PF3D7_0807200 – Uncharacterized protein, Plasmodium falciparum

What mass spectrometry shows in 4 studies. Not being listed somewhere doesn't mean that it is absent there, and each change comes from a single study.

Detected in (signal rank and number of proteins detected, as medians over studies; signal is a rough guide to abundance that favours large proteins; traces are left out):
gametocytes — no. 630 of 4300 (1 study)
asexual blood stage (Plasmodium falciparum with Homo sapiens) — no. 1700 of 5900 (1 study)
cultured cells — no. 1700 of 3800 (2 studies, 880 to 2500)
cultured cells (Plasmodium falciparum with Homo sapiens) — no. 1800 of 2600 (1 study)